== CL 36:3_36:3 ==

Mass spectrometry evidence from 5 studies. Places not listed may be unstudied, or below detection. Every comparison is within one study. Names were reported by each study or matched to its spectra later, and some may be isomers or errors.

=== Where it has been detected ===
  brain (Mus musculus)  2 studies
  liver (Mus musculus)  2 studies
  right ventricle (Ovis aries)  2 studies
  adrenal gland (Mus musculus)  1 study
  brown adipose tissue (Mus musculus)  1 study
  ear skin (Mus musculus)  1 study
  eye (Mus musculus)  1 study
  kidney (Mus musculus)  1 study
  skeletal muscle (Mus musculus)  1 study
  small intestine (Mus musculus)  1 study
  testis (Mus musculus)  1 study
  white adipose tissue (Mus musculus)  1 study

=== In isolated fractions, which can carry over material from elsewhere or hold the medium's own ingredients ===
  heart, mitochondria (Mus musculus)  1 study

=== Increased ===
  Fads2 knockout vs wild type [brain of 8-10 week old male C57BL/6J mice]: 2.1x (n=3)